# Proteins of heavy extracellular vesicles from human DiFi colorectal cancer cells grown in a hollow-fiber bioreactor (rows 1–208 of 624)

Extracellular material from the medium of DiFi colorectal cancer cells was separated by iodixanol density gradient ultracentrifugation. The cells were grown in a 3D hollow-fiber bioreactor. This sample is a denser vesicle fraction, distinct from the lighter small-vesicle fraction, and was pelleted from the gradient for analysis.

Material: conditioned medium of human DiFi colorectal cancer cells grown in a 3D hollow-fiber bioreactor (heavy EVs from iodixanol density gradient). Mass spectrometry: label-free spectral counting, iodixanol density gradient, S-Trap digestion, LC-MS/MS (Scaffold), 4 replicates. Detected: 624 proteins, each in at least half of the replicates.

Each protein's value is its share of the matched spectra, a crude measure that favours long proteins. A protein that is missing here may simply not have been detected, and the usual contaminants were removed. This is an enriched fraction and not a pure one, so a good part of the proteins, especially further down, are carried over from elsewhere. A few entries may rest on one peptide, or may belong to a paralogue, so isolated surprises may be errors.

{"rank": 1, "gene": "H4C1", "protein_id": "P62805", "abundance (ppm)": 89000, "seen_in": "4/4"}
{"rank": 2, "gene": "LGALS3BP", "protein_id": "Q08380", "abundance (ppm)": 48000, "seen_in": "4/4"}
{"rank": 3, "gene": "EGFR", "protein_id": "P00533", "abundance (ppm)": 42000, "seen_in": "4/4"}
{"rank": 4, "gene": "H2BC4", "protein_id": "P62807", "abundance (ppm)": 38000, "seen_in": "4/4"}
{"rank": 5, "gene": "DPEP1", "protein_id": "P16444", "abundance (ppm)": 37000, "seen_in": "4/4"}
{"rank": 6, "gene": "H2BC21", "protein_id": "Q16778", "abundance (ppm)": 37000, "seen_in": "4/4"}
{"rank": 7, "gene": "H2BC12", "protein_id": "O60814", "abundance (ppm)": 37000, "seen_in": "4/4"}
{"rank": 8, "gene": "ITGB4", "protein_id": "P16144", "abundance (ppm)": 13000, "seen_in": "4/4"}
{"rank": 9, "gene": "CD81", "protein_id": "P60033", "abundance (ppm)": 11000, "seen_in": "4/4"}
{"rank": 10, "gene": "MME", "protein_id": "P08473", "abundance (ppm)": 11000, "seen_in": "4/4"}
{"rank": 11, "gene": "HSPG2", "protein_id": "P98160", "abundance (ppm)": 9600, "seen_in": "4/4"}
{"rank": 12, "gene": "MUC13", "protein_id": "Q9H3R2", "abundance (ppm)": 9600, "seen_in": "4/4"}
{"rank": 13, "gene": "PSMA2", "protein_id": "P25787", "abundance (ppm)": 9400, "seen_in": "4/4"}
{"rank": 14, "gene": "ATP1A1", "protein_id": "P05023", "abundance (ppm)": 8300, "seen_in": "4/4"}
{"rank": 15, "gene": "PSMB1", "protein_id": "P20618", "abundance (ppm)": 7600, "seen_in": "4/4"}
{"rank": 16, "gene": "LAMC1", "protein_id": "P11047", "abundance (ppm)": 7500, "seen_in": "4/4"}
{"rank": 17, "gene": "H2AC11", "protein_id": "P0C0S8", "abundance (ppm)": 7500, "seen_in": "4/4"}
{"rank": 18, "gene": "EPCAM", "protein_id": "P16422", "abundance (ppm)": 7400, "seen_in": "4/4"}
{"rank": 19, "gene": "OLFM4", "protein_id": "Q6UX06", "abundance (ppm)": 7200, "seen_in": "4/4"}
{"rank": 20, "gene": "SLC12A2", "protein_id": "P55011", "abundance (ppm)": 7100, "seen_in": "4/4"}
{"rank": 21, "gene": "ITGA6", "protein_id": "P23229", "abundance (ppm)": 7100, "seen_in": "4/4"}
{"rank": 22, "gene": "H2AC6", "protein_id": "Q93077", "abundance (ppm)": 6700, "seen_in": "4/4"}
{"rank": 23, "gene": "PROM1", "protein_id": "O43490", "abundance (ppm)": 6400, "seen_in": "4/4"}
{"rank": 24, "gene": "PSMA7", "protein_id": "O14818", "abundance (ppm)": 6100, "seen_in": "4/4"}
{"rank": 25, "gene": "LAMB1", "protein_id": "P07942", "abundance (ppm)": 6100, "seen_in": "4/4"}
{"rank": 26, "gene": "ANXA2", "protein_id": "P07355", "abundance (ppm)": 6100, "seen_in": "4/4"}
{"rank": 27, "gene": "AGRN", "protein_id": "O00468", "abundance (ppm)": 6100, "seen_in": "4/4"}
{"rank": 28, "gene": "PSMA6", "protein_id": "P60900", "abundance (ppm)": 6000, "seen_in": "4/4"}
{"rank": 29, "gene": "PSMB3", "protein_id": "P49720", "abundance (ppm)": 5900, "seen_in": "4/4"}
{"rank": 30, "gene": "PSMA1", "protein_id": "P25786", "abundance (ppm)": 5800, "seen_in": "4/4"}
{"rank": 31, "gene": "TGFBI", "protein_id": "Q15582", "abundance (ppm)": 5700, "seen_in": "4/4"}
{"rank": 32, "gene": "RPS27A", "protein_id": "P62979", "abundance (ppm)": 5700, "seen_in": "4/4"}
{"rank": 33, "gene": "LAMA5", "protein_id": "O15230", "abundance (ppm)": 5500, "seen_in": "4/4"}
{"rank": 34, "gene": "FTL", "protein_id": "P02792", "abundance (ppm)": 5500, "seen_in": "4/4"}
{"rank": 35, "gene": "PSMB4", "protein_id": "P28070", "abundance (ppm)": 5400, "seen_in": "4/4"}
{"rank": 36, "gene": "ACTN4", "protein_id": "O43707", "abundance (ppm)": 5400, "seen_in": "4/4"}
{"rank": 37, "gene": "MVP", "protein_id": "Q14764", "abundance (ppm)": 5100, "seen_in": "2/4"}
{"rank": 38, "gene": "SLC1A5", "protein_id": "Q15758", "abundance (ppm)": 5100, "seen_in": "4/4"}
{"rank": 39, "gene": "PSMA3", "protein_id": "P25788", "abundance (ppm)": 5000, "seen_in": "4/4"}
{"rank": 40, "gene": "CD9", "protein_id": "P21926", "abundance (ppm)": 5000, "seen_in": "4/4"}
{"rank": 41, "gene": "ITGB1", "protein_id": "P05556", "abundance (ppm)": 5000, "seen_in": "4/4"}
{"rank": 42, "gene": "ITGA2", "protein_id": "P17301", "abundance (ppm)": 4900, "seen_in": "4/4"}
{"rank": 43, "gene": "PSMB5", "protein_id": "P28074", "abundance (ppm)": 4800, "seen_in": "4/4"}
{"rank": 44, "gene": "MEP1A", "protein_id": "Q16819", "abundance (ppm)": 4700, "seen_in": "4/4"}
{"rank": 45, "gene": "PSMA4", "protein_id": "P25789", "abundance (ppm)": 4600, "seen_in": "4/4"}
{"rank": 46, "gene": "FTH1", "protein_id": "P02794", "abundance (ppm)": 4300, "seen_in": "4/4"}
{"rank": 47, "gene": "H3C15", "protein_id": "Q71DI3", "abundance (ppm)": 4200, "seen_in": "4/4"}
{"rank": 48, "gene": "MACROH2A2", "protein_id": "Q9P0M6", "abundance (ppm)": 4200, "seen_in": "4/4"}
{"rank": 49, "gene": "MACROH2A1", "protein_id": "O75367", "abundance (ppm)": 3900, "seen_in": "4/4"}
{"rank": 50, "gene": "GGH", "protein_id": "Q92820", "abundance (ppm)": 3800, "seen_in": "4/4"}
{"rank": 51, "gene": "SDCBP", "protein_id": "O00560", "abundance (ppm)": 3700, "seen_in": "4/4"}
{"rank": 52, "gene": "FCGBP", "protein_id": "Q9Y6R7", "abundance (ppm)": 3700, "seen_in": "4/4"}
{"rank": 53, "gene": "PSMB2", "protein_id": "P49721", "abundance (ppm)": 3400, "seen_in": "4/4"}
{"rank": 54, "gene": "H3-3A", "protein_id": "P84243", "abundance (ppm)": 3300, "seen_in": "4/4"}
{"rank": 55, "gene": "PSMB6", "protein_id": "P28072", "abundance (ppm)": 3300, "seen_in": "4/4"}
{"rank": 56, "gene": "CTSD", "protein_id": "P07339", "abundance (ppm)": 3200, "seen_in": "4/4"}
{"rank": 57, "gene": "CEACAM5", "protein_id": "P06731", "abundance (ppm)": 3200, "seen_in": "4/4"}
{"rank": 58, "gene": "TPI1", "protein_id": "P60174", "abundance (ppm)": 3200, "seen_in": "4/4"}
{"rank": 59, "gene": "PARP4", "protein_id": "Q9UKK3", "abundance (ppm)": 3100, "seen_in": "3/4"}
{"rank": 60, "gene": "ITGAV", "protein_id": "P06756", "abundance (ppm)": 3100, "seen_in": "4/4"}
{"rank": 61, "gene": "TSPAN8", "protein_id": "P19075", "abundance (ppm)": 3000, "seen_in": "4/4"}
{"rank": 62, "gene": "SLC2A1", "protein_id": "P11166", "abundance (ppm)": 2900, "seen_in": "4/4"}
{"rank": 63, "gene": "PSMB8", "protein_id": "P28062", "abundance (ppm)": 2800, "seen_in": "4/4"}
{"rank": 64, "gene": "PSMB7", "protein_id": "Q99436", "abundance (ppm)": 2700, "seen_in": "4/4"}
{"rank": 65, "gene": "ACTN1", "protein_id": "P12814", "abundance (ppm)": 2600, "seen_in": "3/4"}
{"rank": 66, "gene": "HSPA8", "protein_id": "P11142", "abundance (ppm)": 2600, "seen_in": "4/4"}
{"rank": 67, "gene": "TM9SF2", "protein_id": "Q99805", "abundance (ppm)": 2500, "seen_in": "4/4"}
{"rank": 68, "gene": "ADAM10", "protein_id": "O14672", "abundance (ppm)": 2500, "seen_in": "4/4"}
{"rank": 69, "gene": "CD63", "protein_id": "P08962", "abundance (ppm)": 2500, "seen_in": "4/4"}
{"rank": 70, "gene": "SLC44A1", "protein_id": "Q8WWI5", "abundance (ppm)": 2500, "seen_in": "4/4"}
{"rank": 71, "gene": "MFGE8", "protein_id": "Q08431", "abundance (ppm)": 2400, "seen_in": "4/4"}
{"rank": 72, "gene": "PSMA5", "protein_id": "P28066", "abundance (ppm)": 2400, "seen_in": "4/4"}
{"rank": 73, "gene": "LGALS3", "protein_id": "P17931", "abundance (ppm)": 2400, "seen_in": "4/4"}
{"rank": 74, "gene": "ATP1B1", "protein_id": "P05026", "abundance (ppm)": 2300, "seen_in": "4/4"}
{"rank": 75, "gene": "SPTBN1", "protein_id": "Q01082", "abundance (ppm)": 2300, "seen_in": "4/4"}
{"rank": 76, "gene": "APEH", "protein_id": "P13798", "abundance (ppm)": 2300, "seen_in": "4/4"}
{"rank": 77, "gene": "NT5E", "protein_id": "P21589", "abundance (ppm)": 2300, "seen_in": "4/4"}
{"rank": 78, "gene": "SLC3A2", "protein_id": "P08195", "abundance (ppm)": 2300, "seen_in": "4/4"}
{"rank": 79, "gene": "ANXA4", "protein_id": "P09525", "abundance (ppm)": 2200, "seen_in": "4/4"}
{"rank": 80, "gene": "ACTB", "protein_id": "P60709", "abundance (ppm)": 2200, "seen_in": "4/4"}
{"rank": 81, "gene": "QSOX1", "protein_id": "O00391", "abundance (ppm)": 2200, "seen_in": "4/4"}
{"rank": 82, "gene": "GUSB", "protein_id": "P08236", "abundance (ppm)": 2200, "seen_in": "4/4"}
{"rank": 83, "gene": "F11R", "protein_id": "Q9Y624", "abundance (ppm)": 2100, "seen_in": "4/4"}
{"rank": 84, "gene": "LRP1", "protein_id": "Q07954", "abundance (ppm)": 2100, "seen_in": "4/4"}
{"rank": 85, "gene": "PDCD6IP", "protein_id": "Q8WUM4", "abundance (ppm)": 2100, "seen_in": "4/4"}
{"rank": 86, "gene": "LAMP1", "protein_id": "P11279", "abundance (ppm)": 2100, "seen_in": "4/4"}
{"rank": 87, "gene": "GPI", "protein_id": "P06744", "abundance (ppm)": 2000, "seen_in": "4/4"}
{"rank": 88, "gene": "EEF1G", "protein_id": "P26641", "abundance (ppm)": 2000, "seen_in": "4/4"}
{"rank": 89, "gene": "SCARB2", "protein_id": "Q14108", "abundance (ppm)": 2000, "seen_in": "4/4"}
{"rank": 90, "gene": "SPTAN1", "protein_id": "Q13813", "abundance (ppm)": 1900, "seen_in": "3/4"}
{"rank": 91, "gene": "CXADR", "protein_id": "P78310", "abundance (ppm)": 1900, "seen_in": "4/4"}
{"rank": 92, "gene": "NPC1", "protein_id": "O15118", "abundance (ppm)": 1900, "seen_in": "4/4"}
{"rank": 93, "gene": "LNPEP", "protein_id": "Q9UIQ6", "abundance (ppm)": 1900, "seen_in": "4/4"}
{"rank": 94, "gene": "CASK", "protein_id": "O14936", "abundance (ppm)": 1800, "seen_in": "4/4"}
{"rank": 95, "gene": "HSPA1A", "protein_id": "P0DMV8", "abundance (ppm)": 1800, "seen_in": "4/4"}
{"rank": 96, "gene": "DPP4", "protein_id": "P27487", "abundance (ppm)": 1800, "seen_in": "4/4"}
{"rank": 97, "gene": "LANCL2", "protein_id": "Q9NS86", "abundance (ppm)": 1800, "seen_in": "4/4"}
{"rank": 98, "gene": "TTYH3", "protein_id": "Q9C0H2", "abundance (ppm)": 1700, "seen_in": "4/4"}
{"rank": 99, "gene": "FABP1", "protein_id": "P07148", "abundance (ppm)": 1700, "seen_in": "4/4"}
{"rank": 100, "gene": "NOTCH1", "protein_id": "P46531", "abundance (ppm)": 1700, "seen_in": "4/4"}
{"rank": 101, "gene": "PTGFRN", "protein_id": "Q9P2B2", "abundance (ppm)": 1700, "seen_in": "4/4"}
{"rank": 102, "gene": "SLC16A1", "protein_id": "P53985", "abundance (ppm)": 1700, "seen_in": "4/4"}
{"rank": 103, "gene": "ATP1B3", "protein_id": "P54709", "abundance (ppm)": 1700, "seen_in": "4/4"}
{"rank": 104, "gene": "RAB7A", "protein_id": "P51149", "abundance (ppm)": 1600, "seen_in": "4/4"}
{"rank": 105, "gene": "MELTF", "protein_id": "P08582", "abundance (ppm)": 1600, "seen_in": "3/4"}
{"rank": 106, "gene": "TM9SF4", "protein_id": "Q92544", "abundance (ppm)": 1600, "seen_in": "4/4"}
{"rank": 107, "gene": "PPIA", "protein_id": "P62937", "abundance (ppm)": 1600, "seen_in": "4/4"}
{"rank": 108, "gene": "ADAM9", "protein_id": "Q13443", "abundance (ppm)": 1600, "seen_in": "4/4"}
{"rank": 109, "gene": "GOT2", "protein_id": "P00505", "abundance (ppm)": 1600, "seen_in": "4/4"}
{"rank": 110, "gene": "TSPAN6", "protein_id": "O43657", "abundance (ppm)": 1600, "seen_in": "4/4"}
{"rank": 111, "gene": "CKMT1A", "protein_id": "P12532", "abundance (ppm)": 1600, "seen_in": "4/4"}
{"rank": 112, "gene": "TM9SF3", "protein_id": "Q9HD45", "abundance (ppm)": 1500, "seen_in": "4/4"}
{"rank": 113, "gene": "CLDN7", "protein_id": "O95471", "abundance (ppm)": 1500, "seen_in": "4/4"}
{"rank": 114, "gene": "CAPN5", "protein_id": "O15484", "abundance (ppm)": 1500, "seen_in": "4/4"}
{"rank": 115, "gene": "HEXB", "protein_id": "P07686", "abundance (ppm)": 1500, "seen_in": "4/4"}
{"rank": 116, "gene": "ST14", "protein_id": "Q9Y5Y6", "abundance (ppm)": 1500, "seen_in": "4/4"}
{"rank": 117, "gene": "CLDN3", "protein_id": "O15551", "abundance (ppm)": 1400, "seen_in": "4/4"}
{"rank": 118, "gene": "ERBB2", "protein_id": "P04626", "abundance (ppm)": 1400, "seen_in": "4/4"}
{"rank": 119, "gene": "NCSTN", "protein_id": "Q92542", "abundance (ppm)": 1400, "seen_in": "4/4"}
{"rank": 120, "gene": "TXNIP", "protein_id": "Q9H3M7", "abundance (ppm)": 1400, "seen_in": "4/4"}
{"rank": 121, "gene": "PLXNB2", "protein_id": "O15031", "abundance (ppm)": 1400, "seen_in": "4/4"}
{"rank": 122, "gene": "BSG", "protein_id": "P35613", "abundance (ppm)": 1400, "seen_in": "4/4"}
{"rank": 123, "gene": "CLDN1", "protein_id": "O95832", "abundance (ppm)": 1400, "seen_in": "4/4"}
{"rank": 124, "gene": "ALDOA", "protein_id": "P04075", "abundance (ppm)": 1400, "seen_in": "4/4"}
{"rank": 125, "gene": "PRDX4", "protein_id": "Q13162", "abundance (ppm)": 1400, "seen_in": "4/4"}
{"rank": 126, "gene": "RNF13", "protein_id": "O43567", "abundance (ppm)": 1400, "seen_in": "4/4"}
{"rank": 127, "gene": "CTSC", "protein_id": "P53634", "abundance (ppm)": 1400, "seen_in": "4/4"}
{"rank": 128, "gene": "SLC44A2", "protein_id": "Q8IWA5", "abundance (ppm)": 1400, "seen_in": "4/4"}
{"rank": 129, "gene": "ADGRE5", "protein_id": "P48960", "abundance (ppm)": 1300, "seen_in": "4/4"}
{"rank": 130, "gene": "LAMA3", "protein_id": "Q16787", "abundance (ppm)": 1300, "seen_in": "4/4"}
{"rank": 131, "gene": "LSR", "protein_id": "Q86X29", "abundance (ppm)": 1300, "seen_in": "4/4"}
{"rank": 132, "gene": "EPHB2", "protein_id": "P29323", "abundance (ppm)": 1300, "seen_in": "4/4"}
{"rank": 133, "gene": "ARRDC1", "protein_id": "Q8N5I2", "abundance (ppm)": 1300, "seen_in": "4/4"}
{"rank": 134, "gene": "M6PR", "protein_id": "P20645", "abundance (ppm)": 1300, "seen_in": "4/4"}
{"rank": 135, "gene": "PTPRF", "protein_id": "P10586", "abundance (ppm)": 1300, "seen_in": "4/4"}
{"rank": 136, "gene": "TKT", "protein_id": "P29401", "abundance (ppm)": 1300, "seen_in": "4/4"}
{"rank": 137, "gene": "PLPP2", "protein_id": "O43688", "abundance (ppm)": 1300, "seen_in": "4/4"}
{"rank": 138, "gene": "ANXA3", "protein_id": "P12429", "abundance (ppm)": 1300, "seen_in": "4/4"}
{"rank": 139, "gene": "RHOA", "protein_id": "P61586", "abundance (ppm)": 1200, "seen_in": "4/4"}
{"rank": 140, "gene": "SLC1A4", "protein_id": "P43007", "abundance (ppm)": 1200, "seen_in": "4/4"}
{"rank": 141, "gene": "CDCP1", "protein_id": "Q9H5V8", "abundance (ppm)": 1200, "seen_in": "4/4"}
{"rank": 142, "gene": "LAMP2", "protein_id": "P13473", "abundance (ppm)": 1200, "seen_in": "4/4"}
{"rank": 143, "gene": "ITGB5", "protein_id": "P18084", "abundance (ppm)": 1200, "seen_in": "3/4"}
{"rank": 144, "gene": "SYPL1", "protein_id": "Q16563", "abundance (ppm)": 1200, "seen_in": "4/4"}
{"rank": 145, "gene": "CD46", "protein_id": "P15529", "abundance (ppm)": 1200, "seen_in": "4/4"}
{"rank": 146, "gene": "GRB2", "protein_id": "P62993", "abundance (ppm)": 1200, "seen_in": "4/4"}
{"rank": 147, "gene": "SSBP1", "protein_id": "Q04837", "abundance (ppm)": 1100, "seen_in": "4/4"}
{"rank": 148, "gene": "ANXA11", "protein_id": "P50995", "abundance (ppm)": 1100, "seen_in": "4/4"}
{"rank": 149, "gene": "APP", "protein_id": "P05067", "abundance (ppm)": 1100, "seen_in": "4/4"}
{"rank": 150, "gene": "TMEM30A", "protein_id": "Q9NV96", "abundance (ppm)": 1100, "seen_in": "4/4"}
{"rank": 151, "gene": "SCARB1", "protein_id": "Q8WTV0", "abundance (ppm)": 1100, "seen_in": "4/4"}
{"rank": 152, "gene": "CST3", "protein_id": "P01034", "abundance (ppm)": 1100, "seen_in": "4/4"}
{"rank": 153, "gene": "ANKH", "protein_id": "Q9HCJ1", "abundance (ppm)": 1100, "seen_in": "4/4"}
{"rank": 154, "gene": "CEACAM6", "protein_id": "P40199", "abundance (ppm)": 1100, "seen_in": "4/4"}
{"rank": 155, "gene": "ATRN", "protein_id": "O75882", "abundance (ppm)": 1000, "seen_in": "4/4"}
{"rank": 156, "gene": "CEACAM1", "protein_id": "P13688", "abundance (ppm)": 1000, "seen_in": "4/4"}
{"rank": 157, "gene": "PTK7", "protein_id": "Q13308", "abundance (ppm)": 1000, "seen_in": "4/4"}
{"rank": 158, "gene": "HSPA5", "protein_id": "P11021", "abundance (ppm)": 1000, "seen_in": "4/4"}
{"rank": 159, "gene": "GAPDH", "protein_id": "P04406", "abundance (ppm)": 1000, "seen_in": "4/4"}
{"rank": 160, "gene": "RAP2B", "protein_id": "P61225", "abundance (ppm)": 1000, "seen_in": "4/4"}
{"rank": 161, "gene": "SPINT2", "protein_id": "O43291", "abundance (ppm)": 1000, "seen_in": "4/4"}
{"rank": 162, "gene": "GNB1", "protein_id": "P62873", "abundance (ppm)": 1000, "seen_in": "4/4"}
{"rank": 163, "gene": "TMEM87A", "protein_id": "Q8NBN3", "abundance (ppm)": 1000, "seen_in": "4/4"}
{"rank": 164, "gene": "BANF1", "protein_id": "O75531", "abundance (ppm)": 1000, "seen_in": "4/4"}
{"rank": 165, "gene": "YWHAZ", "protein_id": "P63104", "abundance (ppm)": 990, "seen_in": "4/4"}
{"rank": 166, "gene": "HSP90AB1", "protein_id": "P08238", "abundance (ppm)": 980, "seen_in": "4/4"}
{"rank": 167, "gene": "SDCBP2", "protein_id": "Q9H190", "abundance (ppm)": 980, "seen_in": "4/4"}
{"rank": 168, "gene": "PDCD6", "protein_id": "O75340", "abundance (ppm)": 950, "seen_in": "4/4"}
{"rank": 169, "gene": "IST1", "protein_id": "P53990", "abundance (ppm)": 930, "seen_in": "4/4"}
{"rank": 170, "gene": "SERINC3", "protein_id": "Q13530", "abundance (ppm)": 930, "seen_in": "4/4"}
{"rank": 171, "gene": "RAC1", "protein_id": "P63000", "abundance (ppm)": 930, "seen_in": "4/4"}
{"rank": 172, "gene": "SLC12A7", "protein_id": "Q9Y666", "abundance (ppm)": 930, "seen_in": "4/4"}
{"rank": 173, "gene": "HEXA", "protein_id": "P06865", "abundance (ppm)": 900, "seen_in": "4/4"}
{"rank": 174, "gene": "NME2", "protein_id": "P22392", "abundance (ppm)": 900, "seen_in": "4/4"}
{"rank": 175, "gene": "TXNRD1", "protein_id": "Q16881", "abundance (ppm)": 900, "seen_in": "4/4"}
{"rank": 176, "gene": "GOT1", "protein_id": "P17174", "abundance (ppm)": 900, "seen_in": "3/4"}
{"rank": 177, "gene": "LGALS4", "protein_id": "P56470", "abundance (ppm)": 900, "seen_in": "4/4"}
{"rank": 178, "gene": "GDI2", "protein_id": "P50395", "abundance (ppm)": 900, "seen_in": "3/4"}
{"rank": 179, "gene": "LDHA", "protein_id": "P00338", "abundance (ppm)": 890, "seen_in": "4/4"}
{"rank": 180, "gene": "XRCC6", "protein_id": "P12956", "abundance (ppm)": 880, "seen_in": "2/4"}
{"rank": 181, "gene": "CALR", "protein_id": "P27797", "abundance (ppm)": 870, "seen_in": "4/4"}
{"rank": 182, "gene": "P2RX4", "protein_id": "Q99571", "abundance (ppm)": 870, "seen_in": "4/4"}
{"rank": 183, "gene": "FLNA", "protein_id": "P21333", "abundance (ppm)": 870, "seen_in": "4/4"}
{"rank": 184, "gene": "SLC29A1", "protein_id": "Q99808", "abundance (ppm)": 860, "seen_in": "4/4"}
{"rank": 185, "gene": "GNB2", "protein_id": "P62879", "abundance (ppm)": 860, "seen_in": "4/4"}
{"rank": 186, "gene": "P4HB", "protein_id": "P07237", "abundance (ppm)": 860, "seen_in": "4/4"}
{"rank": 187, "gene": "ACTC1", "protein_id": "P68032", "abundance (ppm)": 860, "seen_in": "4/4"}
{"rank": 188, "gene": "GPR155", "protein_id": "Q7Z3F1", "abundance (ppm)": 860, "seen_in": "4/4"}
{"rank": 189, "gene": "RAP2C", "protein_id": "Q9Y3L5", "abundance (ppm)": 860, "seen_in": "4/4"}
{"rank": 190, "gene": "KIAA0319L", "protein_id": "Q8IZA0", "abundance (ppm)": 860, "seen_in": "4/4"}
{"rank": 191, "gene": "ARF3", "protein_id": "P61204", "abundance (ppm)": 860, "seen_in": "4/4"}
{"rank": 192, "gene": "SERINC5", "protein_id": "Q86VE9", "abundance (ppm)": 850, "seen_in": "4/4"}
{"rank": 193, "gene": "CDC42", "protein_id": "P60953", "abundance (ppm)": 840, "seen_in": "4/4"}
{"rank": 194, "gene": "RPL6", "protein_id": "Q02878", "abundance (ppm)": 840, "seen_in": "3/4"}
{"rank": 195, "gene": "PLBD1", "protein_id": "Q6P4A8", "abundance (ppm)": 820, "seen_in": "4/4"}
{"rank": 196, "gene": "TINAGL1", "protein_id": "Q9GZM7", "abundance (ppm)": 820, "seen_in": "4/4"}
{"rank": 197, "gene": "PDIA3", "protein_id": "P30101", "abundance (ppm)": 820, "seen_in": "4/4"}
{"rank": 198, "gene": "RHBDF2", "protein_id": "Q6PJF5", "abundance (ppm)": 790, "seen_in": "4/4"}
{"rank": 199, "gene": "BROX", "protein_id": "Q5VW32", "abundance (ppm)": 780, "seen_in": "4/4"}
{"rank": 200, "gene": "DDB1", "protein_id": "Q16531", "abundance (ppm)": 780, "seen_in": "3/4"}
{"rank": 201, "gene": "EZR", "protein_id": "P15311", "abundance (ppm)": 780, "seen_in": "4/4"}
{"rank": 202, "gene": "SNRPD1", "protein_id": "P62314", "abundance (ppm)": 780, "seen_in": "4/4"}
{"rank": 203, "gene": "NDRG1", "protein_id": "Q92597", "abundance (ppm)": 770, "seen_in": "4/4"}
{"rank": 204, "gene": "ABCB6", "protein_id": "Q9NP58", "abundance (ppm)": 770, "seen_in": "4/4"}
{"rank": 205, "gene": "CD59", "protein_id": "P13987", "abundance (ppm)": 750, "seen_in": "4/4"}
{"rank": 206, "gene": "SLC7A1", "protein_id": "P30825", "abundance (ppm)": 750, "seen_in": "4/4"}
{"rank": 207, "gene": "SYNGR2", "protein_id": "O43760", "abundance (ppm)": 750, "seen_in": "4/4"}
{"rank": 208, "gene": "HSP90AA1", "protein_id": "P07900", "abundance (ppm)": 750, "seen_in": "4/4"}

Histone H4 is on top, and several H2B variants also rank high, though galectin-3-binding protein and EGFR fall between them. Many 20S proteasome subunits and basement-membrane components (perlecan/HSPG2, laminins, agrin) are also prominent. Vesicle markers such as CD81, CD9 and EGFR are still present, so this fraction probably mixes membrane vesicles with co-sedimenting nucleosomal and protein-complex material.